Title: Saccharomyces cerevisiae CRM1, Exportin-1

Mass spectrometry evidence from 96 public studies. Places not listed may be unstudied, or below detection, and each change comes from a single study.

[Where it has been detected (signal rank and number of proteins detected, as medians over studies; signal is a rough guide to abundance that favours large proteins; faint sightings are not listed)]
• meiotic cells — rank 570 of 2600 (1 study)
• cultured cells — rank 620 of 3000 (82 studies, middle half 430 to 870)
• colonies — rank 980 of 2500 (1 study)

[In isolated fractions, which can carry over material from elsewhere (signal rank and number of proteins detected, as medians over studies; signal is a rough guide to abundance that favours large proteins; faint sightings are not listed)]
• cultured cells, ribosomes — rank 130 of 1900 (1 study)
• cultured cells, chromatin — rank 560 of 4300 (2 studies, 380 to 730)
• cultured cells, ER membranes, Rtn1 immunoisolation — rank 420 of 2300 (1 study)
• cultured cells, carbonate-washed membranes — rank 480 of 2900 (1 study)
• cultured cells, ER membranes, Elo3 immunoisolation — rank 430 of 2100 (1 study)
• cultured cells, insoluble fraction — rank 520 of 3000 (2 studies, 390 to 650)
• cultured cells, soluble fraction — rank 490 of 2200 (2 studies, 440 to 540)
• cultured cells, cytosol — rank 540 of 2600 (1 study)
• cultured cells, crude membranes — rank 830 of 3500 (1 study)

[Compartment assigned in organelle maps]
• nucleus — yeast cells
• cytosol — yeast cells

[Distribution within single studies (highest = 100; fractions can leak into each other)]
• fractions of cultured cells: whole 100, carbonate-washed membranes 71, ER membranes, Rtn1 immunoisolation 58, crude membranes 39
• fractions of cultured cells: 100 kDa filter retentate 100, 50 kDa filter retentate 44, 30 kDa filter retentate 25
• fractions of cultured cells: cytosol 100, 3,000 g pellet 24, 1,000 g pellet 24, 6,000 g pellet 20, down to 78,000 g pellet 3

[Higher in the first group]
• 37 °C for 60 min vs 25 °C, Hsf1-depleted Msn2/4-deleted cells [Saccharomyces cerevisiae cells]: 1.6x (n=3)
• 41°C for 4 h vs 25°C, in wild-type [Saccharomyces cerevisiae BY4741 cells grown in YPD]: 1.6x (n=3)
• desiccated and rehydrated soluble fraction vs total lysate [clarified lysate of Saccharomyces cerevisiae BY4742 cells from log-phase culture]: 1.5x (n=3)
• 37 °C vs 23 °C in wild type [mitochondria isolated from Saccharomyces cerevisiae YPH499 cells]: 2.1x (n=4)

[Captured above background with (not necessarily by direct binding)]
• GFP-Sgt1 pull-down vs GFP alone, at 30 °C [anti-GFP pull-downs from Saccharomyces cerevisiae cells expressing GFP or GFP-Sgt1]: 2.3x (n=4)
• GFP-Sgt1 pull-down vs GFP alone, after heat shock at 42 °C for 30 min [anti-GFP pull-downs from Saccharomyces cerevisiae cells expressing GFP or GFP-Sgt1]: 2.7x (n=4)
• wild-type uS5-FTP pull-down vs FTP alone [FTP affinity purifications from Saccharomyces cerevisiae cells]: quantified only in uS5 wild type (n=4)
• His-Hsc82 pull-down vs untagged strain pull-down [cobalt-affinity pull-downs from UV-irradiated Saccharomyces cerevisiae W303 cells]: 2.2x (n=3)
• ALFA-tagged Lcb1 lacking transmembrane helix 1 pull-down vs untagged control pull-down [anti-ALFA pull-downs from Saccharomyces cerevisiae cells]: 2.4x (n=3)
• V5-Pdr3 pull-down vs untagged control, both under import stress [anti-V5 pull-downs of V5-Pdr3 from W303 yeast cells vs anti-V5 pull-downs from W303 yeast cells (no V5 tag control)]: 3.8x (n=2)

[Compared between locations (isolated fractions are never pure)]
• Elo3-isolated ER membranes vs whole cell lysate [Saccharomyces cerevisiae cells expressing Elo3 bait grown in SCD complete medium]: 1.3x higher (n=3)

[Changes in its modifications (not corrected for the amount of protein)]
• S386 phosphorylation (P30822): nitrogen starvation vs exponential growth, wild type [Saccharomyces cerevisiae wild-type cells grown in synthetic dextrose complete medium]: 2.8x lower (n=6)